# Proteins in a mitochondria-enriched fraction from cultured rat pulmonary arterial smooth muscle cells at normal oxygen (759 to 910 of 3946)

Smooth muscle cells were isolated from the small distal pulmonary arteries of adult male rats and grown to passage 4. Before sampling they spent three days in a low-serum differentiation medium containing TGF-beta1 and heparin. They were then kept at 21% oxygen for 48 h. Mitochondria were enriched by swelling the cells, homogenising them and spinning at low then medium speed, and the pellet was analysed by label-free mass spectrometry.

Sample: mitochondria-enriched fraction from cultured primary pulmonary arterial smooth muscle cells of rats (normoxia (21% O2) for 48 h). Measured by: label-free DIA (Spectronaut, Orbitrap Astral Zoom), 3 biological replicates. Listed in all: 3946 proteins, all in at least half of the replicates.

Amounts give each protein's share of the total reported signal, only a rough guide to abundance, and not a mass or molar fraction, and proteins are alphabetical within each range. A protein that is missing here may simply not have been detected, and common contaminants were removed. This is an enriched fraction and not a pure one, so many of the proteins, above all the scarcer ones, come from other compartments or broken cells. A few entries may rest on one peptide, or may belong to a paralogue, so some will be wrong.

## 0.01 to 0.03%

| gene | usual location |
| --- | --- |
| Abcd3 | peroxisome |
| Abhd12 | endoplasmic reticulum |
| Acadsb | mitochondrion |
| Acat2 | cytoplasm and cytosol |
| Aco1 | cytoplasm and cytosol |
| Acp2 | lysosome |
| Acsl3 | mitochondrion and peroxisome |
| Actr1a | cytoplasm and cytoskeleton |
| Agxt2 | mitochondrion |
| Ahcy | cytoplasm and melanosome |
| Akap12 | cytoplasm and cytoskeleton |
| Aldob | cytoplasm and cytosol |
| Aoc3 | cell membrane |
| Apex1 | nucleus and nucleolus |
| Arg1 | cytoplasm and cytoplasmic granule |
| Armc10 | endoplasmic reticulum and mitochondrion |
| Atad1 | mitochondrion and peroxisome |
| Atp5mc1/Atp5mc2/Atp5mc3 | mitochondrion |
| Atp6ap1 | endoplasmic reticulum and cytoplasmic vesicle |
| Auh | mitochondrion |
| Bnip1 | endoplasmic reticulum and mitochondrion |
| Bpnt2 | Golgi |
| Bzw2 | cytoplasm |
| C4 | secreted and cell surface |
| Camsap2 | cytoplasm and cytoskeleton |
| Capns1 | cytoplasm and cell membrane |
| Cd44 | cell membrane and cell projection |
| Cd48 | cell membrane and membrane raft |
| Cds2 | endoplasmic reticulum |
| Cept1 | endoplasmic reticulum and nucleus |
| Clpx | mitochondrion |
| Cmklr1 | cell membrane |
| Cndp2 | cytoplasm |
| Cnp | membrane and melanosome |
| Creld1 | membrane |
| Dctn2 | cytoplasm and cytoskeleton |
| Ddx39b | nucleus and cytoplasm |
| Dnajc10 | endoplasmic reticulum |
| Dnajc25 | membrane |
| Dnajc5 | cytoplasm and cytosol |
| Dnm2 | cytoplasm and cytoskeleton |
| Dtnb | cytoplasm and postsynaptic density |
| Ebp | endoplasmic reticulum and nucleus |
| Elavl1 | cytoplasm and nucleus |
| Emc2 | endoplasmic reticulum |
| Emd | nucleus |
| Ezr | apical cell membrane and cell projection |
| Fahd2a | mitochondrion |
| Fam3c | secreted and cytoplasmic vesicle |
| Fau |  |
| Fbln5 | secreted and extracellular space |
| Fcgrt | cell membrane and endosome membrane |
| Fdps | cytoplasm |
| Fkbp9 | endoplasmic reticulum |
| Fth1 | cytoplasm and lysosome |
| Gabarap | cytoplasmic vesicle and autophagosome membrane |
| Glrx3 | cytoplasm and cytosol |
| Gnb4 |  |
| Gnl1 |  |
| Gosr2 | Golgi and endoplasmic reticulum |
| Gstm2 | cytoplasm |
| H2az1 | nucleus and chromosome |
| Hal |  |
| Hgs | cytoplasm and early endosome membrane |
| Hmgcl | mitochondrion and peroxisome |
| Hnrnph1 | nucleus and nucleoplasm |
| Hp1bp3 | nucleus and chromosome |
| Hspa4 | cytoplasm |
| Ist1 | cytoplasmic vesicle and cytoplasm |
| Khsrp | nucleus and cytoplasm |
| Lbr | nucleus and cytoplasm |
| Lypla1 | cytoplasm and cell membrane |
| Lzts2 | cytoplasm and cytoskeleton |
| Map2k1 | cytoplasm and cytoskeleton |
| Mapk1 | cytoplasm and cytoskeleton |
| Mapk3 | cytoplasm and nucleus |
| Matr3 | nucleus |
| Mccc1 | mitochondrion |
| Micu1 | mitochondrion |
| Mpc1 | mitochondrion |
| Mrpl24 | mitochondrion |
| Mt-nd1 | mitochondrion |
| Nckap1 | cell membrane and cell projection |
| Ndufa5 | mitochondrion |
| Nexn | cytoplasm and cytoskeleton |
| Nfia | nucleus |
| Nfs1 | mitochondrion and cytoplasm |
| Nucb1 | Golgi and cytoplasm |
| Nudc | cytoplasm and cytoskeleton |
| P16391 | membrane |
| P4ha3 | endoplasmic reticulum |
| Paics |  |
| Palld | cytoplasm and cytoskeleton |
| Palm | cell membrane and cell projection |
| Park7 | cell membrane and cytoplasm |
| Pcca | mitochondrion |
| Pccb | mitochondrion |
| Pfkm | cytoplasm |
| Pitpnb | Golgi and endoplasmic reticulum |
| Pld3 | endoplasmic reticulum and lysosome |
| Plgrkt | cell membrane |
| Poglut3 | endoplasmic reticulum |
| Ppp1cb | cytoplasm and nucleus |
| Ppp2cb | cytoplasm and nucleus |
| Prpf19 | nucleus and nucleoplasm |
| Psma4 | cytoplasm and nucleus |
| Psma7 | cytoplasm and nucleus |
| Psmb7 | cytoplasm and nucleus |
| Psmc1 | cytoplasm and nucleus |
| Psmc2 | cytoplasm |
| Psmc4 | cytoplasm and nucleus |
| Psmc5 | cytoplasm and nucleus |
| Psmd1 |  |
| Ptdss1 | endoplasmic reticulum |
| Ptdss2 | endoplasmic reticulum |
| Qars1 | cytoplasm and cytosol |
| Rab21 | endoplasmic reticulum and Golgi |
| Rap2b | recycling endosome membrane |
| Rbm3 | nucleus and cytoplasm |
| Rnh1 | cytoplasm and nucleus |
| Rpl10 | cytoplasm |
| Rps24 | cytoplasm and nucleus |
| Sbds | cytoplasm and nucleus |
| Scamp1 | Golgi and recycling endosome membrane |
| Scfd1 | cytoplasm and endoplasmic reticulum |
| Sec11c | endoplasmic reticulum |
| Serbp1 | cytoplasm and nucleus |
| Slc25a22 | mitochondrion |
| Slc29a3 | lysosome and late endosome membrane |
| Slc33a1 | endoplasmic reticulum |
| Slc35f6 | mitochondrion and lysosome |
| Spryd4 |  |
| Srsf2 | nucleus |
| St13 | cytoplasm |
| Stim1 | cell membrane and endoplasmic reticulum |
| Syngr2 | cytoplasmic vesicle membrane and cytoplasmic vesicle |
| Synpo | cytoplasm and cytoskeleton |
| Taldo1 | nucleus and cytoplasm |
| Tfam | mitochondrion and nucleus |
| Tmem11 | mitochondrion |
| Tmem126a | mitochondrion |
| Tmem245 | membrane |
| Tmem33 | endoplasmic reticulum and melanosome |
| Tor1aip1 | nucleus |
| Trim28 | nucleus |
| Tst | mitochondrion |
| Tuba4a | cytoplasm and cytoskeleton |
| Ufl1 | endoplasmic reticulum and cytoplasm |
| Xpnpep1 | cytoplasm |
| Yif1b | endoplasmic reticulum and Golgi |
| Yipf5 | endoplasmic reticulum and Golgi |
| Ywhah | cytoplasm |